# Homo sapiens ARHGEF28 (Rho guanine nucleotide exchange factor 28)

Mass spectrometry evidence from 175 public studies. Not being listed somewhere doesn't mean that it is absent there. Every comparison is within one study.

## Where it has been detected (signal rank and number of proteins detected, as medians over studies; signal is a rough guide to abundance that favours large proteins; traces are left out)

  SK-MEL-28 cells; #1100 of 11000 (1 study)
  1321N1 cells; #1600 of 11000 (1 study)
  LM2 cells; #1400 of 7400 (1 study)
  A549 cells (Homo sapiens with Simian adenovirus Y25 with Severe acute respiratory syndrome coronavirus 2); #1400 of 6400 (1 study)
  MRC-5 cells; #1400 of 5900 (1 study)
  MRC-5 cells (Homo sapiens with Simian adenovirus Y25 with Severe acute respiratory syndrome coronavirus 2); #1500 of 5900 (1 study)
  renal proximal tubular epithelial cells; #1700 of 7500 (1 study)
  renal proximal tubular epithelial cells (Homo sapiens with BK polyomavirus); #1800 of 7500 (1 study)
  kidney tubular epithelial cells; #2000 of 9200 (1 study)
  bronchial epithelial cells; #1600 of 5500 (1 study)
  BLM cells; #2000 of 7700 (1 study)
  bronchial epithelial cells (Homo sapiens with Severe acute respiratory syndrome coronavirus 2); #1700 of 5400 (1 study)
  bronchial epithelial cells (Homo sapiens with Severe acute respiratory syndrome-related coronavirus); #1700 of 5400 (1 study)
  luminal progenitor cells; #1800 of 5800 (1 study)
  A549 cells (Homo sapiens with Influenza A virus); #2300 of 8800 (2 studies, 1700 to 2900)
  SCC13 cells; #1700 of 4400 (1 study)
  HPAC cells; #2000 of 6100 (1 study)
  OECM-1 cells; #2200 of 6700 (1 study)
  endothelial cells; #1800 of 4300 (1 study)
  urothelial cells (Homo sapiens with BK polyomavirus); #2400 of 7500 (1 study)
  MDA-MB-231-LM2 cells; #2100 of 5600 (1 study)
  urothelial cells; #2500 of 7500 (1 study)
  hTERT RPE-1 cells; #2500 of 7800 (2 studies, 1400 to 3700)
  Panc 10.05 cells; #2200 of 5500 (1 study)
  A431 cells; #2700 of 7900 (1 study)
  SK-MEL-147 cells; #2800 of 8000 (1 study)
  MDA-MB-231 cells; #2500 of 6000 (18 studies, middle half 1700 to 3200)
  ARPE-19 cells; #2900 of 8300 (1 study)
  ovarian clear cell carcinoma cells; #2500 of 6100 (1 study)
  SNU-423 cells; #2600 of 6600 (1 study)
  LX-2 cells; #2900 of 7300 (2 studies, 2600 to 3300)
  AsPC-1 cells; #2800 of 6700 (1 study)
  giant cell tumor of bone cells; #2900 of 7000 (1 study)
  lung microvascular endothelial cells; #2300 of 4600 (1 study)
  blood outgrowth endothelial cells; #3200 of 8300 (1 study)
  NCI-H2030 cells; #3100 of 7900 (1 study)
  1BR3-hTERT cells; #3100 of 7400 (1 study)
  cultured breast cell line; #3000 of 6900 (1 study)
  dermal microvascular endothelial cells; #3000 of 6700 (2 studies, 2600 to 3400)
  A549-ACE2 cells (Homo sapiens with Severe acute respiratory syndrome coronavirus 2); #2800 of 5700 (1 study)
  A549-ACE2 cells (Homo sapiens with Severe acute respiratory syndrome-related coronavirus); #2800 of 5700 (1 study)
  endothelial colony forming cells; #3400 of 8300 (1 study)
  A-498 cells; #3300 of 7400 (1 study)
  hCMEC/D3 cells; #2200 of 3200 (1 study)
  LPS141 cells; #3500 of 8200 (1 study)
  RKO cells; #3300 of 7100 (4 studies, 1400 to 4200)
  A549-ACE2 cells; #2900 of 5700 (1 study)
  Calu-3 cells (Homo sapiens with Severe acute respiratory syndrome coronavirus 2); #3300 of 7400 (4 studies, 2400 to 5100)
  placenta barrier model; #3300 of 7000 (1 study)
  HCCLM3 cells; #3100 of 5800 (1 study)
  OVCAR-8 cells; #3200 of 6300 (2 studies, 2600 to 3800)
  HT-1080 cells; #3700 of 8500 (2 studies, 2200 to 5300)
  cardiac endothelial cells; #3700 of 8400 (1 study)
  Hep3B2.1-7 cells; #3300 of 6600 (1 study)
  KGN cells; #2600 of 4100 (1 study)
  dermal lymphatic endothelial cells; #2800 of 4600 (1 study)
  T24 cells; #3700 of 7700 (2 studies, 2800 to 4500)
  SW480 cells; #3700 of 7900 (1 study)
  BT-549 cells; #3600 of 7200 (2 studies, 2900 to 4200)
  RPTEC/TERT1 cells; #2700 of 4000 (1 study)
  kidney tubulointerstitium; #3500 of 6800 (1 study)
  keratinocytes; #3000 of 4900 (1 study)
  MDA-MB-468 cells; #3900 of 8200 (2 studies, 3700 to 4200)
  HUVEC-CS cells; #3400 of 5900 (1 study)
  HUVEC; #3900 of 7500 (4 studies, 2700 to 4400)
  fibroblasts (Homo sapiens with Murine respirovirus); #3800 of 7300 (1 study)
  Capan-2 cells; #3200 of 4900 (1 study)
  A549 cells; #3700 of 6900 (15 studies, middle half 3400 to 4300)
  fibroblasts; #3900 of 7300 (1 study)
  SW620 cells; #4000 of 7900 (1 study)
  SK-N-BE(2) cells; #3400 of 5600 (1 study)
  NCI-H1975 cells; #4100 of 7900 (1 study)
  SUM159PT cells; #3700 of 6400 (3 studies, 3200 to 4300)
  SK-N-BE(2) cells (Homo sapiens with Human alphaherpesvirus 3); #3500 of 5600 (1 study)
  TT cells; #4200 of 8100 (1 study)
  bone marrow mesenchymal stem cells; #3900 of 7100 (1 study)
  brain endothelial cells; #4300 of 8500 (1 study)
  low-grade serous ovarian carcinoma cell lines; #3500 of 5500 (1 study)
  PANC-1 cells; #4000 of 7200 (4 studies, 3000 to 5000)
  MIA PaCa-2 cells; #3800 of 6500 (2 studies, 3500 to 4000)
  HCT116 cells; #4500 of 9000 (2 studies, 2400 to 6500)
  EA.hy926 cells; #4200 of 7900 (2 studies, 3600 to 4700)
  PSN1 cells; #4500 of 8900 (1 study)
  GAMG cells; #4100 of 7400 (1 study)
  Merkel cell carcinoma xenograft tumor (Homo sapiens with Mus musculus); #4900 of 11000 (1 study)
  skin fibroblasts; #3800 of 6500 (2 studies, 1700 to 6000)
  fibroblasts (Homo sapiens with human cytomegalovirus); #3900 of 6600 (1 study)
  umbilical vein endothelial cells; #3600 of 5600 (2 studies, 3400 to 3800)
  Hs 578T cells; #3600 of 5500 (1 study)
  Huh7 cells; #4800 of 9800 (3 studies, 4400 to 6400)
  lung endothelial cells; #4500 of 8500 (1 study)
  liver sinusoidal endothelial cells; #4000 of 6800 (1 study)
  aortic endothelial cells; #4500 of 8600 (1 study)
  SK-MEL-2 cells; #4400 of 8000 (1 study)
  HEK293 cells; #5100 of 11000 (1 study)
  kidney endothelial cells; #4600 of 8500 (1 study)
  MCF7 cells; #4400 of 7800 (3 studies, 1900 to 5700)
  liver endothelial cells; #4600 of 8400 (1 study)
  A549 cells (Homo sapiens with Influenza B virus); #3700 of 5300 (1 study)
  brain microvascular endothelial cells; #3700 of 5300 (1 study)
  TIG-3 cells; #4200 of 6700 (1 study)
  pancreas; #4100 of 6200 (1 study)
  HMC3 cells; #4600 of 8100 (2 studies, 4200 to 5100)
  proximal tubular epithelial cells; #4100 of 6400 (1 study)
  pancreatic neuroendocrine neoplasm; #4300 of 7000 (1 study)
  RCC4 cells; #4200 of 6300 (1 study)
  cholangiocytes; #4600 of 7500 (1 study)
  glioma stem cells; #4400 of 7000 (1 study)
  HepG2 cells; #4900 of 8200 (6 studies, 2200 to 6300)
  osteoblasts; #4500 of 7100 (1 study)
  HFFF2 cells (Homo sapiens with Human betaherpesvirus 5); #4400 of 6800 (1 study)
  LS180 cells; #5600 of 11000 (1 study)
  pancreatic cancer cells; #4300 of 6300 (1 study)
  osteosarcoma cells; #4700 of 7100 (1 study)
  HFFF-TERT fibroblasts (Homo sapiens with Human betaherpesvirus 5); #4900 of 7800 (1 study)
  PC-3 cells; #5100 of 8300 (2 studies, 4900 to 5300)
  H1299 cells; #4900 of 7500 (2 studies, 4700 to 5100)
  HT-29 cells; #5400 of 9100 (3 studies, 2400 to 5500)
  mesangial cells; #4800 of 6800 (1 study)
  MCF10A cells; #5000 of 7500 (2 studies, 3800 to 6200)
  BE(2)-C cells; #5100 of 7400 (1 study)
  SNU-C5 cells; #5300 of 8000 (1 study)
  U-87 MG cells; #5100 of 7400 (1 study)
  SNU-C5 cells (Homo sapiens with Escherichia coli); #5700 of 9100 (1 study)
  HaCaT cells; #5900 of 9000 (2 studies, 5400 to 6400)
  IMR-90 cells; #5900 of 8500 (1 study)
  D283 Med cells; #6300 of 9600 (1 study)

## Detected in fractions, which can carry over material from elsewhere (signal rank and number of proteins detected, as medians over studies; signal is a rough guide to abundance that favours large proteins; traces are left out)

  HEK293T cells, REEP5-positive ER membrane vesicles; #280 of 3700 (1 study)
  MDA-MB-231 cells, mitochondria; #510 of 2100 (1 study)
  T47D cells, mitochondria; #560 of 2100 (1 study)
  HEK293T cells, microsomes; #1500 of 6400 (1 study)

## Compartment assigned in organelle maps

  cytosol; NCI-H1568 cells, NCI-H2009 cells
  nucleus (UniProt gives cytoplasm and cell membrane); CFBE41o- cells
  proteasome; A549 cells

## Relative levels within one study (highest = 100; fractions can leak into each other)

  pleura cancer cell lines 100, kidney cancer cell lines 71, thyroid cancer cells 71, urinary tract cancer cells 45, down to haematopoietic and lymphoid cancer cell lines 14
  BT-549 cells 100, HCC70 cells 80, HCC1937 cells 74, LCC2 cells 70, down to SK-BR-3 cells 41
  HCC1143 cells 100, BT-20 cells 74, HCC38 cells 63, SUM149PT cells 61, down to HCC1419 cells 46
  MDA-MB-231 cells 100, BT-549 cells 72, MDA-MB-468 cells 60, HCC1599 cells 46, down to MDA-MB-453 cells 36
  RKO cells 100, HT-29 cells 57, induced pluripotent stem cells 15
  TT cells 100, SU.86.86 cells 29, KYSE-270 cells 16, COR-L24 cells 8
  RPE1 cells 100, U2OS cells 34, HCT116 cells 13, HEK293T cells 6
  HLF cells 100, PH5CH hepatocytes 95, HLE cells 89, Huh7 cells 80, down to HuH-6 cells 12
  BLM cells 100, A431 cells 66, SK-MEL-147 cells 61, NCI-H2030 cells 50, down to SK-MEL-2 cells 25
  HPAC cells 100, Panc 10.05 cells 81, AsPC-1 cells 61, PANC-1 cells 34, down to SW1990 cells 9
  PH5CH-LTm cells 100, PH5CM-LTb1 cells 84, HLF cells 51, PH5CH cells 49, down to Huh-6 cells 6
  fractions of HEK293T cells: REEP5-positive ER membrane vesicles 100, microsomes 12, whole 4

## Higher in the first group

  1% O2 vs 20% O2 for 7 days — primary human coronary artery endothelial cells cultured for 7 days — 1.7-fold (n=5)
  Torin vs DMSO — cultured human cells (FamC set) — 1.4-fold (n=4)
  Torin plus ATR inhibitor vs Torin alone — cultured human cells (FamB set) — 1.5-fold (n=4)
  gefitinib-resistant HCC827/GR vs parental HCC827 — human HCC827 lung adenocarcinoma cells — 2-fold (n=3)
  replicative senescent vs proliferative — NP-40-insoluble fraction of human IMR90 lung fibroblasts — 1.7-fold (n=4)
  replicative senescent vs proliferative, both ATP-supplemented — NP-40-insoluble fraction of human IMR90 lung fibroblasts — 1.8-fold (n=4)
  replicative senescent vs proliferative, both ATP-supplemented — NP-40-soluble fraction of human IMR90 lung fibroblasts — 2.2-fold (n=4)
  replicative senescent vs proliferative — total lysate of human IMR90 lung fibroblasts — 1.8-fold (n=4)
  replicative senescent vs proliferative cells — human IMR90 lung fibroblasts — 1.7-fold (n=4)
  replicative senescence vs proliferative cells — human IMR90 lung fibroblasts — 1.8-fold (n=4)
  replicative senescence vs proliferative — human IMR90 lung fibroblasts — 2-fold (n=4)
  replicative senescence vs proliferative, both treated with 8 uM Bortezomib for 4 h — human IMR90 lung fibroblasts — 2.2-fold (n=4)
  iPSC-derived endothelial cells (day 21) vs undifferentiated iPSCs — human iPSC-derived endothelial cells vs human induced pluripotent stem cells — quantified only in iEC (n=3)
  TGF-β1 (10 days) vs untreated — human MCF10A cells — 1.5-fold (n=2)
  dexamethasone plus spironolactone 10 µM vs solvent control — human MM1.S multiple myeloma cells — 2.1-fold (n=4)
  ALKAL2 with lorlatinib vs ALKAL2 alone, 24 h — human NB1 neuroblastoma cells — 1.9-fold (n=2)
  doxycycline-induced EWSR1-FLI1 knockdown vs untreated — human RD-ES Ewing sarcoma cells with doxycycline-inducible EWSR1-FLI1 shRNA — 5-fold (n=3)
  12 h after enzymatic dissociation vs undissociated monolayer — human induced pluripotent stem cell-derived retinal pigment epithelium monolayers — 1.5-fold (n=3)
  48 h after enzymatic dissociation vs undissociated monolayer — human induced pluripotent stem cell-derived retinal pigment epithelium monolayers — 2.5-fold (n=3)

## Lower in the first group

  22Rv1 prostate cancer cells vs benign RWPE-1 cells, both in MEM — human 22Rv1 prostate cancer cells vs human RWPE-1 benign prostate epithelial cells — quantified only in RWPE-1 MEM (n=3)
  dBET6-resistant vs parental — human A1847 ovarian cancer cells — 3.3-fold (n=4)
  thalidomide-degrader-resistant vs parental — human A1847 ovarian cancer cells — 3.5-fold (n=4)
  MDM2 knockout vs non-targeting control, both infected with SARS-CoV-2 — human A549 lung adenocarcinoma cells expressing ACE2 and H2B-mRFP, infected with SARS-CoV-2 — 1.7-fold (n=4)
  WEHI-092 (10 µM, 6 h) vs DMSO — human DLD-1 colorectal cancer cells — 13-fold (n=5)
  WEHI-092 (6 h) vs DMSO — human DLD-1 colorectal adenocarcinoma cells — 13-fold (n=5)
  embryoid body differentiation vs undifferentiated stem cells — embryoid bodies differentiated from human HS980 embryonic stem cells vs human HS980 embryonic stem cells — 1.3-fold (n=3)
  CB039 (24 h) vs DMSO — human HCT-116 colon cancer cells — 2.2-fold (n=4)
  elesclomol with CuCl2 vs vehicle (DMSO) — human HT-1080 fibrosarcoma cells — 1.3-fold (n=3)
  RSL3 vs vehicle (DMSO) — human HT-1080 fibrosarcoma cells — 1.3-fold (n=3)
  Inflachromene (5 days) vs untreated — proliferative early-passage human IMR90 lung fibroblasts — 2-fold (n=3)
  differentiation day 1 (24 h) vs proliferating myoblasts (day -1) — immortalized human KM155C25 skeletal muscle satellite cells — 1.4-fold (n=3)
  differentiation day 2 (48 h) vs proliferating myoblasts (day -1) — immortalized human KM155C25 skeletal muscle satellite cells — 1.6-fold (n=3)
  differentiation day 3 (72 h) vs proliferating myoblasts (day -1) — immortalized human KM155C25 skeletal muscle satellite cells — 1.7-fold (n=3)
  differentiation day 4 (96 h) vs proliferating myoblasts (day -1) — immortalized human KM155C25 skeletal muscle satellite cells — 1.7-fold (n=3)
  LNCaP prostate cancer cells vs benign RWPE-1 cells, both in MEM — human LNCaP prostate cancer cells vs human RWPE-1 benign prostate epithelial cells — quantified only in RWPE-1 MEM (n=3)
  large cell carcinoma vs adenocarcinoma — early-stage non-small cell lung cancer tumours — 1.4-fold (n=22)
  long-term estrogen-deprived (LTED) vs parental, both serum-starved and unstimulated — human MCF7 breast cancer cells — 3.6-fold (n=3)
  actinomycin D (18 h) vs untreated — human MDA-MB-231 breast cancer cells — 1.9-fold (n=5)
  ALKAL2 (24 h) vs untreated — human NB1 neuroblastoma cells — 1.5-fold (n=2)
  5 uM brequinar (24 h) vs DMSO — human PaTu-8988T pancreatic cancer cells — 1.5-fold (n=3)
  differentiated vs undifferentiated, wild type — human SH-SY5Y neuroblastoma cells — quantified only in Undiff WT (n=3)
  CDS2 knockout vs control sgRNA — human SK-MEL-2 melanoma cells — 2.4-fold (n=4)
  1 mM glyoxal (48 h) vs untreated — primary human umbilical vein endothelial cells (HUVEC) cultured in vitro — 2.7-fold (n=4)

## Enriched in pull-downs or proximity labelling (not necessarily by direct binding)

  p62 pull-down vs IgG control, untreated cells — anti-p62 immunoprecipitates from human A549 cells vs IgG control immunoprecipitates from human A549 cells — 3.6-fold (n=4)
  PSMA4-BirA* pull-down vs BirA* alone — streptavidin pull-downs from human HEK293T (Flp-In T-REx 293) cells with tetracycline-induced expression of the biotin ligase BirA*, grown with biotin — 3-fold (n=4)
  IFNAR2-TurboID vs Lyn11-GFP-TurboID, no IFN-α2 — streptavidin pull-downs of biotinylated proteins from human MRC-5/hTERT lung fibroblasts expressing TurboID fusions — quantified only in IFNAR2 0 min (n=3)
  IFNAR2-TurboID vs Lyn11-GFP-TurboID, both with IFN-α2 for 60 min — streptavidin pull-downs of biotinylated proteins from human MRC-5/hTERT lung fibroblasts expressing TurboID fusions — quantified only in IFNAR2 60 min (n=3)
  TYK2-TurboID vs TurboID-GFP-NES, both with IFN-α2 for 20 min — streptavidin pull-downs of biotinylated proteins from human MRC-5/hTERT lung fibroblasts expressing TurboID fusions — 3.9-fold (n=3)
  TYK2-TurboID vs TurboID-GFP-NES, both with IFN-α2 for 120 min — streptavidin pull-downs of biotinylated proteins from human MRC-5/hTERT lung fibroblasts expressing TurboID fusions — 5.5-fold (n=3)
  GFP-WDR34 full-length pull-down vs GFP alone — anti-GFP pull-downs from human hTERT-RPE1 WDR34-knockout cells stably expressing GFP-tagged proteins — 2.6-fold (n=2)
  GFP-WDR34 wild type pull-down vs GFP alone — GFP-Trap pull-downs from human RPE1 WDR34 knockout cells stably expressing GFP-tagged proteins — 2.2-fold (n=2)
  miniTurbo-mCherry-p62 proximity labelling vs mCherry-p62 without miniTurbo — streptavidin pull-downs of biotinylated proteins from human RPE1 cells stably expressing mCherry-p62 — 2.7-fold (n=4)
  SLAP-Flag pull-down vs control pull-down — anti-Flag pull-downs from human SW620 colorectal cancer cells — 6-fold (n=3)

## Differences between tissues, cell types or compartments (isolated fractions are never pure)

  blood outgrowth endothelial cells vs umbilical vein endothelial cells, both untreated — Homo sapiens — 1.8-fold higher (n=3)
  microsomes vs cell lysate — human HEK293T cells expressing cleavable epitope-tagged REEP5 — 3.1-fold higher (n=3)
  HepG2 cells vs PH5CH hepatocytes — Homo sapiens — 2.4-fold lower (n=3)
  HT-29 cells vs iPSCs — Homo sapiens — 3.8-fold higher (n=3)
  HUVECs vs iPSCs — Homo sapiens — quantified only in HUVEC (n=3)
  RKO cells vs iPSCs — Homo sapiens — 6.6-fold higher (n=3)

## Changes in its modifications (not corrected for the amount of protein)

  S1201 phosphorylation (Q8N1W1): Prostetin (250 nM, 1 h) vs DMSO, both stimulated with bFGF — human D425 medulloblastoma cells — 1.4-fold lower (n=3)
  S1481 phosphorylation (Q8N1W1): erdafitinib-resistant vs parental — human JMSU1 bladder cancer cells — 3.1-fold lower (n=3)
  S1538 phosphorylation (Q8N1W1): HBSS starvation (1 h) vs fed DMEM — human A549 cells — 3-fold higher (n=6)
  S1538 phosphorylation (Q8N1W1): 10% serum (10 min) vs untreated — human BT-474 cells — 2.2-fold lower (n=4)
  S1538 phosphorylation (Q8N1W1): 10% serum (10 min) vs untreated — human HaCaT cells — 2.2-fold higher (n=4)
  S1538 phosphorylation (Q8N1W1): cisplatin for 24 h vs untreated, V5-CT45 cells — human OVCAR5 ovarian cancer cells — 2.6-fold lower (n=4)
  S1538 phosphorylation (Q8N1W1): USP7 inhibitor (4 h) vs untreated — human retinal pigment epithelial cells — 1.5-fold lower (n=2)
  S1598 phosphorylation (Q8N1W1): 10% serum (10 min) vs untreated — human cardiac myocytes (HCM) in culture — 7.2-fold higher (n=4)
  S325 phosphorylation (Q8N1W1): 10% serum (10 min) vs untreated — human cardiac myocytes (HCM) in culture — 9.6-fold higher (n=4)
  S486 phosphorylation (Q8N1W1): cisplatin for 24 h vs untreated, V5-CT45 cells — human OVCAR5 ovarian cancer cells — quantified only in CT45 cisplatin 24h (n=4)
  S513 phosphorylation (Q8N1W1): kinase-dead DYRK1A(K188R)-SFB vs wild-type DYRK1A-SFB overexpression — human RPE-1 retinal pigment epithelial cells — 1.4-fold lower (n=4)
  S535 phosphorylation (Q8N1W1): RICTOR shRNA vs scrambled shRNA, both not irradiated — human ACHN kidney cancer cells with RICTOR shRNA vs human ACHN kidney cancer cells with scrambled shRNA — 1.9-fold lower (n=4)
  S535 phosphorylation (Q8N1W1): GLP-1 (100 nM) vs buffer with 10 mM glucose — human pancreatic islets from an organ donor — 1.8-fold lower (n=4)
  S535 phosphorylation (Q8N1W1): okadaic acid vs untreated — human retinal pigment epithelial cells — 1.9-fold higher (n=3)
  S558 phosphorylation (Q8N1W1): 10% serum (10 min) vs untreated — human HaCaT cells — 8.3-fold higher (n=4)
  S558 phosphorylation (Q8N1W1): USP7 inhibitor (2 h) vs untreated — human retinal pigment epithelial cells — 1.7-fold lower (n=3)
  S558 phosphorylation (Q8N1W1): USP7 inhibitor (4 h) vs untreated — human retinal pigment epithelial cells — 1.6-fold lower (n=2)
  S558 phosphorylation (Q8N1W1): okadaic acid vs untreated — human retinal pigment epithelial cells — 1.5-fold higher (n=3)
  S588 phosphorylation (Q8N1W1): 10% serum (10 min) vs untreated — human HepG2 cells — 3.9-fold higher (n=4)
  S624 phosphorylation (Q8N1W1): 10% serum (10 min) vs untreated — human ML-1 cells — 1.6-fold higher (n=4)
  S624 phosphorylation (Q8N1W1): USP7 inhibitor (2 h) vs untreated — human retinal pigment epithelial cells — 1.5-fold lower (n=3)
  S624 phosphorylation (Q8N1W1): okadaic acid vs untreated — human retinal pigment epithelial cells — 2.8-fold higher (n=3)
  S720 phosphorylation (Q8N1W1): 10% serum (10 min) vs untreated — human cardiac myocytes (HCM) in culture — 9.5-fold lower (n=4)
  S758 phosphorylation (Q8N1W1): HBSS starvation (1 h) vs fed DMEM — human A549 cells — 1.9-fold lower (n=6)
  S758 phosphorylation (Q8N1W1): rapamycin (1 h) vs untreated in DMEM — human A549 cells — 2.9-fold lower (n=6)
  S758 phosphorylation (Q8N1W1): 10% serum (10 min) vs untreated — human cardiac myocytes (HCM) in culture — 1.8-fold higher (n=4)
  S758 phosphorylation (Q8N1W1): 10% serum (10 min) vs untreated — human DLD-1 cells — 2.5-fold higher (n=4)
  S758 phosphorylation (Q8N1W1): 10% serum (10 min) vs untreated — human HaCaT cells — 10-fold higher (n=4)
  S758 phosphorylation (Q8N1W1): PIM3 overexpression vs control — human liver cancer cells — 2.5-fold lower (n=3)
  S758 phosphorylation (Q8N1W1): 10% serum (10 min) vs untreated — human MIA PaCa-2 cells — 3.8-fold higher (n=4)
  S758 phosphorylation (Q8N1W1): cisplatin for 24 h vs untreated, V5-CT45 cells — human OVCAR5 ovarian cancer cells — 2.4-fold lower (n=4)
  S758 phosphorylation (Q8N1W1): DYRK1B-SFB overexpression (doxycycline, 36 h) vs DYRK1B control line — human RPE1 epithelial cells — 1.6-fold lower (n=2)
  T748 phosphorylation (Q8N1W1): 10% serum (10 min) vs untreated — human cardiac myocytes (HCM) in culture — 3.7-fold lower (n=4)
  T748 phosphorylation (Q8N1W1): 10% serum (10 min) vs untreated — human ML-1 cells — 2.3-fold higher (n=4)
  Y1593 phosphorylation (Q8N1W1): 10% serum (10 min) vs untreated — human cardiac myocytes (HCM) in culture — 3.9-fold lower (n=4)